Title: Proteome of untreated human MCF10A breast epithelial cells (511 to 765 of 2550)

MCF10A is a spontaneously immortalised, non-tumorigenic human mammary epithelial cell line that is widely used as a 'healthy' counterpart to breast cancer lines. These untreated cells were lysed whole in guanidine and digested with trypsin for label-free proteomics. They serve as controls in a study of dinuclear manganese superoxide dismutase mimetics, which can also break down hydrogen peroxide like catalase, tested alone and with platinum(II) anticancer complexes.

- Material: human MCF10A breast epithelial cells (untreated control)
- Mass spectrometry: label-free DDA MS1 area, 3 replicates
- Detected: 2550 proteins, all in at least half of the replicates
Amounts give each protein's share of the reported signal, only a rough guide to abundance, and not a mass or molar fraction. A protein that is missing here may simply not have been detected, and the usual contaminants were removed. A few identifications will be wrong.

Spermidine synthase (SRM): 0.038%; Thioredoxin domain-containing protein 5 (TXNDC5): 0.038%; T-complex protein 1 subunit eta (CCT7): 0.038%; Nucleosome assembly protein 1-like 4 (NAP1L4): 0.038%; Large ribosomal subunit protein eL28 (RPL28): 0.038%; Endoplasmic reticulum resident protein 29 (ERP29): 0.038%; 4-trimethylaminobutyraldehyde dehydrogenase (ALDH9A1): 0.038%; Thioredoxin-like protein 1 (TXNL1): 0.038%; Heat shock protein 75 kDa, mitochondrial (TRAP1): 0.037%; Ras-related protein Rap-1b (RAP1B): 0.037%.
EH domain-containing protein 2 (EHD2): 0.037%; Heterogeneous nuclear ribonucleoprotein H3 (HNRNPH3): 0.037%; Dihydropteridine reductase (QDPR): 0.037%; (E3-independent) E2 ubiquitin-conjugating enzyme (UBE2O): 0.037%; Large neutral amino acids transporter small subunit 1 (SLC7A5): 0.037%; SH3 domain-binding glutamic acid-rich-like protein 3 (SH3BGRL3): 0.037%; Peptidyl-prolyl cis-trans isomerase FKBP4 (FKBP4): 0.037%; Heterogeneous nuclear ribonucleoprotein A0 (HNRNPA0): 0.036%; Large ribosomal subunit protein bL12m (MRPL12): 0.036%; Septin-11 (SEPTIN11): 0.036%.
Ribosome-binding protein 1 (RRBP1): 0.036%; OCIA domain-containing protein 1 (OCIAD1): 0.036%; U1 small nuclear ribonucleoprotein 70 kDa (SNRNP70): 0.036%; Ubiquitin-conjugating enzyme E2 N (UBE2N): 0.036%; Haptoglobin-related protein (HPR): 0.036%; Proteasome subunit alpha type-7 (PSMA7): 0.036%; Eukaryotic translation initiation factor 2 subunit 3 (EIF2S3): 0.036%; C-1-tetrahydrofolate synthase, cytoplasmic (MTHFD1): 0.035%; High mobility group protein B3 (HMGB3): 0.035%; Nucleoprotein TPR (TPR): 0.035%.
Nucleobindin-1 (NUCB1): 0.035%; Microtubule-associated protein RP/EB family member 1 (MAPRE1): 0.035%; Annexin A6 (ANXA6): 0.035%; Tubulin beta-6 chain (TUBB6): 0.035%; Hydroxyacyl-coenzyme A dehydrogenase, mitochondrial (HADH): 0.035%; Far upstream element-binding protein 1 (FUBP1): 0.035%; Barrier-to-autointegration factor (BANF1): 0.035%; Lupus La protein (SSB): 0.035%; PRA1 family protein 3 (ARL6IP5): 0.035%; Tubulin alpha-4A chain (TUBA4A): 0.035%.
Signal recognition particle 9 kDa protein (SRP9): 0.035%; Regulator of chromosome condensation (RCC1): 0.034%; Ubiquitin-conjugating enzyme E2 L3 (UBE2L3): 0.034%; Clathrin light chain B (CLTB): 0.034%; Transforming protein RhoA (RHOA): 0.034%; UV excision repair protein RAD23 homolog B (RAD23B): 0.034%; KH domain-containing, RNA-binding, signal transduction-associated protein 1 (KHDRBS1): 0.034%; Small nuclear ribonucleoprotein Sm D1 (SNRPD1): 0.033%; Programmed cell death protein 4 (PDCD4): 0.033%; 6-phosphogluconolactonase (PGLS): 0.033%.
ATP synthase peripheral stalk subunit F6, mitochondrial (ATP5PF): 0.033%; Major vault protein (MVP): 0.033%; Ribosomal L1 domain-containing protein 1 (RSL1D1): 0.033%; Reticulon-3 (RTN3): 0.033%; Cytochrome c oxidase subunit 7A2, mitochondrial (COX7A2): 0.033%; Mitochondrial 2-oxoglutarate/malate carrier protein (SLC25A11): 0.033%; MICOS complex subunit MIC60 (IMMT): 0.033%; NADH dehydrogenase [ubiquinone] 1 alpha subcomplex subunit 12 (NDUFA12): 0.033%; Transmembrane protein 43 (TMEM43): 0.033%; Eukaryotic translation initiation factor 3 subunit J (EIF3J): 0.033%.
Catechol O-methyltransferase (COMT): 0.032%; GTP:AMP phosphotransferase AK3, mitochondrial (AK3): 0.032%; Tubulin beta-4A chain (TUBB4A): 0.032%; Glyoxylate reductase/hydroxypyruvate reductase (GRHPR): 0.032%; Tumor protein D54 (TPD52L2): 0.032%; Stomatin-like protein 2, mitochondrial (STOML2): 0.032%; Translationally-controlled tumor protein (TPT1): 0.031%; Small ribosomal subunit protein eS28 (RPS28): 0.031%; Protein CDV3 homolog (CDV3): 0.031%; Splicing factor U2AF 65 kDa subunit (U2AF2): 0.031%.
RuvB-like 2 (RUVBL2): 0.031%; Apoptosis-inducing factor 1, mitochondrial (AIFM1): 0.031%; Succinate dehydrogenase [ubiquinone] iron-sulfur subunit, mitochondrial (SDHB): 0.031%; La-related protein 7 (LARP7): 0.031%; Thioredoxin reductase 1, cytoplasmic (TXNRD1): 0.031%; Epoxide hydrolase 1 (EPHX1): 0.031%; Obg-like ATPase 1 (OLA1): 0.031%; Cullin-3 (CUL3): 0.031%; Ras-related C3 botulinum toxin substrate 1 (RAC1): 0.031%; Small ribosomal subunit protein eS24 (RPS24): 0.031%.
Electrogenic aspartate/glutamate antiporter SLC25A13, mitochondrial (SLC25A13): 0.031%; RuvB-like 1 (RUVBL1): 0.031%; Splicing factor 3B subunit 1 (SF3B1): 0.031%; Actin-related protein 2 (ACTR2): 0.031%; Coatomer subunit gamma-1 (COPG1): 0.031%; Nucleosome assembly protein 1-like 1 (NAP1L1): 0.031%; RNA-binding protein 28 (RBM28): 0.031%; Cysteine-rich protein 2 (CRIP2): 0.031%; SAP domain-containing ribonucleoprotein (SARNP): 0.031%; Hypoxia up-regulated protein 1 (HYOU1): 0.03%.
Pyruvate dehydrogenase E1 component subunit alpha, somatic form, mitochondrial (PDHA1): 0.03%; Heat shock protein 105 kDa (HSPH1): 0.03%; Mitochondrial antiviral-signaling protein (MAVS): 0.03%; Protein FAM177A1 (FAM177A1): 0.03%; Protein RRP5 homolog (PDCD11): 0.03%; Lactoylglutathione lyase (GLO1): 0.03%; Spectrin beta chain, non-erythrocytic 1 (SPTBN1): 0.03%; Ras-related protein Ral-A (RALA): 0.03%; Cyclin-dependent kinase 7 (CDK7): 0.03%; Cytochrome c (CYCS): 0.03%.
Serine hydroxymethyltransferase, mitochondrial (SHMT2): 0.03%; Ubiquitin-like FUBI-ribosomal protein eS30 fusion protein (FAU): 0.03%; Proliferating cell nuclear antigen (PCNA): 0.03%; Arginine--tRNA ligase, cytoplasmic (RARS1): 0.03%; Importin-9 (IPO9): 0.03%; Translocon-associated protein subunit alpha (SSR1): 0.03%; Plasma membrane calcium-transporting ATPase 4 (ATP2B4): 0.03%; Dolichyl-diphosphooligosaccharide--protein glycosyltransferase subunit 2 (RPN2): 0.03%; Endothelial differentiation-related factor 1 (EDF1): 0.03%; HBS1-like protein (HBS1L): 0.03%.
Glutamate--cysteine ligase catalytic subunit (GCLC): 0.03%; 26S proteasome non-ATPase regulatory subunit 2 (PSMD2): 0.03%; Leukotriene A-4 hydrolase (LTA4H): 0.03%; UMP-CMP kinase (CMPK1): 0.03%; Protein AHNAK2 (AHNAK2): 0.029%; Proteasome subunit alpha type-4 (PSMA4): 0.029%; Eukaryotic translation initiation factor 3 subunit C (EIF3C): 0.029%; Lysophosphatidylserine lipase ABHD12 (ABHD12): 0.029%; Integrin alpha-3 (ITGA3): 0.029%; Mitochondrial proton/calcium exchanger protein (LETM1): 0.029%.
Acidic leucine-rich nuclear phosphoprotein 32 family member B (ANP32B): 0.029%; Proteolipid protein 2 (PLP2): 0.029%; Dynein light chain roadblock-type 1 (DYNLRB1): 0.029%; Very-long-chain 3-oxoacyl-CoA reductase (HSD17B12): 0.029%; Protein phosphatase 1 regulatory subunit 14B (PPP1R14B): 0.029%; Coatomer subunit beta (COPB1): 0.029%; Asparagine--tRNA ligase, cytoplasmic (NARS1): 0.029%; Enoyl-CoA delta isomerase 1, mitochondrial (ECI1): 0.029%; ATP-binding cassette sub-family E member 1 (ABCE1): 0.029%; Latexin (LXN): 0.029%.
Persulfide dioxygenase ETHE1, mitochondrial (ETHE1): 0.029%; DAZ-associated protein 1 (DAZAP1): 0.029%; Presequence protease, mitochondrial (PITRM1): 0.029%; NADH-cytochrome b5 reductase 3 (CYB5R3): 0.029%; Heterogeneous nuclear ribonucleoprotein U-like protein 1 (HNRNPUL1): 0.029%; Platelet-activating factor acetylhydrolase IB subunit alpha2 (PAFAH1B2): 0.029%; Saccharopine dehydrogenase-like oxidoreductase (SCCPDH): 0.029%; Extended synaptotagmin-1 (ESYT1): 0.029%; Ras-related protein Rab-2A (RAB2A): 0.029%; Unconventional myosin-VI (MYO6): 0.028%.
Na(+)/H(+) exchange regulatory cofactor NHE-RF1 (NHERF1): 0.028%; RNA-binding motif protein, X chromosome (RBMX): 0.028%; Transformer-2 protein homolog beta (TRA2B): 0.028%; Nucleolar protein 11 (NOL11): 0.028%; Acetyl-CoA acetyltransferase, cytosolic (ACAT2): 0.028%; 26S proteasome non-ATPase regulatory subunit 14 (PSMD14): 0.028%; Tropomodulin-3 (TMOD3): 0.028%; Src substrate cortactin (CTTN): 0.028%; Peroxisomal multifunctional enzyme type 2 (HSD17B4): 0.028%; Sorting and assembly machinery component 50 homolog (SAMM50): 0.028%.
Cullin-associated NEDD8-dissociated protein 1 (CAND1): 0.028%; Tubulin--tyrosine ligase-like protein 12 (TTLL12): 0.028%; Peroxiredoxin-4 (PRDX4): 0.028%; Aldehyde dehydrogenase, dimeric NADP-preferring (ALDH3A1): 0.028%; Programmed cell death 6-interacting protein (PDCD6IP): 0.028%; Aldehyde dehydrogenase family 3 member A2 (ALDH3A2): 0.028%; Myoferlin (MYOF): 0.028%; Aldo-keto reductase family 1 member C3 (AKR1C3): 0.028%; Unconventional myosin-Ic (MYO1C): 0.028%; 182 kDa tankyrase-1-binding protein (TNKS1BP1): 0.028%.
Methanethiol oxidase (SELENBP1): 0.028%; Argininosuccinate synthase (ASS1): 0.028%; Large ribosomal subunit protein uL24 (RPL26): 0.028%; RNA-binding protein 14 (RBM14): 0.027%; Large proline-rich protein BAG6 (BAG6): 0.027%; Transmembrane emp24 domain-containing protein 10 (TMED10): 0.027%; 26S proteasome regulatory subunit 7 (PSMC2): 0.027%; Proteasome subunit beta type-6 (PSMB6): 0.027%; 26S proteasome non-ATPase regulatory subunit 6 (PSMD6): 0.027%; Protein ERGIC-53 (LMAN1): 0.027%.
Tumor-associated calcium signal transducer 2 (TACSTD2): 0.027%; Guanine nucleotide-binding protein G(i) subunit alpha-2 (GNAI2): 0.027%; 26S proteasome non-ATPase regulatory subunit 1 (PSMD1): 0.027%; N-acetylneuraminate-9-phosphate synthase (NANS): 0.027%; ATP synthase F(1) complex subunit epsilon, mitochondrial (ATP5F1E): 0.027%; Protein S100-A4 (S100A4): 0.027%; Septin-7 (SEPTIN7): 0.027%; Reticulon-1 (RTN1): 0.027%; Sarcoplasmic/endoplasmic reticulum calcium ATPase 2 (ATP2A2): 0.027%; Histone H2A type 2-B (H2AC21): 0.027%.
Eukaryotic translation initiation factor 2 subunit 2 (EIF2S2): 0.026%; Mitochondrial carrier homolog 2 (MTCH2): 0.026%; V-type proton ATPase 116 kDa subunit a 1 (ATP6V0A1): 0.026%; Glutathione S-transferase kappa 1 (GSTK1): 0.026%; SAFB-like transcription modulator (SLTM): 0.026%; Ras-related protein Rab-9A (RAB9A): 0.026%; Heterochromatin protein 1-binding protein 3 (HP1BP3): 0.026%; Proteasome subunit alpha type-2 (PSMA2): 0.026%; Copper transport protein ATOX1 (ATOX1): 0.026%; Tubulin beta-3 chain (TUBB3): 0.026%.
Procollagen-lysine,2-oxoglutarate 5-dioxygenase 1 (PLOD1): 0.026%; Leukocyte elastase inhibitor (SERPINB1): 0.026%; ELAV-like protein 1 (ELAVL1): 0.026%; Neudesin (NENF): 0.025%; Polyadenylate-binding protein 1 (PABPC1): 0.025%; Trifunctional purine biosynthetic protein adenosine-3 (GART): 0.025%; 26S proteasome regulatory subunit 10B (PSMC6): 0.025%; Lysosome-associated membrane glycoprotein 1 (LAMP1): 0.025%; Ubiquitin thioesterase OTUB1 (OTUB1): 0.025%; Eukaryotic translation initiation factor 4 gamma 1 (EIF4G1): 0.025%.
Sorbitol dehydrogenase (SORD): 0.025%; Voltage-gated monoatomic cation channel TMEM109 (TMEM109): 0.025%; Protein canopy homolog 2 (CNPY2): 0.025%; 5-hydroxymethyl-dUMP N-hydrolase (DNPH1): 0.025%; Elongation factor G, mitochondrial (GFM1): 0.025%; Cytosol aminopeptidase (LAP3): 0.025%; Ran GTPase-activating protein 1 (RANGAP1): 0.025%; Aspartate--tRNA ligase, cytoplasmic (DARS1): 0.025%; Prefoldin subunit 6 (PFDN6): 0.025%; NADH dehydrogenase [ubiquinone] flavoprotein 2, mitochondrial (NDUFV2): 0.025%.
Coronin-1C (CORO1C): 0.025%; NADH dehydrogenase [ubiquinone] iron-sulfur protein 3, mitochondrial (NDUFS3): 0.025%; Probable ATP-dependent RNA helicase DDX46 (DDX46): 0.025%; Guanine nucleotide-binding protein G(I)/G(S)/G(T) subunit beta-2 (GNB2): 0.025%; Leucine--tRNA ligase, cytoplasmic (LARS1): 0.024%; Eukaryotic translation initiation factor 3 subunit A (EIF3A): 0.024%; Succinate--CoA ligase [GDP-forming] subunit beta, mitochondrial (SUCLG2): 0.024%; 3-hydroxyisobutyrate dehydrogenase, mitochondrial (HIBADH): 0.024%; Vasodilator-stimulated phosphoprotein (VASP): 0.024%; Eukaryotic translation initiation factor 3 subunit H (EIF3H): 0.024%.
Cytoplasmic dynein 1 heavy chain 1 (DYNC1H1): 0.024%; Aspartate aminotransferase, cytoplasmic (GOT1): 0.024%; Polypeptide N-acetylgalactosaminyltransferase 2 (GALNT2): 0.024%; Cystathionine beta-synthase (CBS): 0.024%; LRP chaperone MESD (MESD): 0.024%; Mesencephalic astrocyte-derived neurotrophic factor (MANF): 0.024%; Copine-3 (CPNE3): 0.024%; ADP-sugar pyrophosphatase (NUDT5): 0.024%; Ankyrin repeat and KH domain-containing protein 1 (ANKHD1): 0.024%; Ubiquitin-conjugating enzyme E2 variant 2 (UBE2V2): 0.024%.
Fructose-1,6-bisphosphatase 1 (FBP1): 0.024%; Very-long-chain enoyl-CoA reductase (TECR): 0.024%; D-3-phosphoglycerate dehydrogenase (PHGDH): 0.024%; 3-hydroxyacyl-CoA dehydrogenase type-2 (HSD17B10): 0.024%; GTPase NRas (NRAS): 0.024%; Cleavage and polyadenylation specificity factor subunit 6 (CPSF6): 0.024%; Phosphatidylinositol-binding clathrin assembly protein (PICALM): 0.024%; Ubiquitin carboxyl-terminal hydrolase 14 (USP14): 0.024%; Phosphoglucomutase-1 (PGM1): 0.024%; Ubiquitin carboxyl-terminal hydrolase 5 (USP5): 0.024%.
Density-regulated protein (DENR): 0.023%; Leucine-rich PPR motif-containing protein, mitochondrial (LRPPRC): 0.023%; Pyruvate carboxylase, mitochondrial (PC): 0.023%; 7SK snRNA methylphosphate capping enzyme (MEPCE): 0.023%; Methionine adenosyltransferase 2 subunit beta (MAT2B): 0.023%; Thimet oligopeptidase (THOP1): 0.023%; Hsp90 co-chaperone Cdc37 (CDC37): 0.023%; Sorcin (SRI): 0.023%; Flotillin-2 (FLOT2): 0.023%; F-actin-capping protein subunit alpha-2 (CAPZA2): 0.023%.
Eukaryotic translation initiation factor 3 subunit I (EIF3I): 0.023%; Emerin (EMD): 0.023%; Myeloid-derived growth factor (MYDGF): 0.023%; Isocitrate dehydrogenase [NAD] subunit alpha, mitochondrial (IDH3A): 0.023%; Calpastatin (CAST): 0.023%.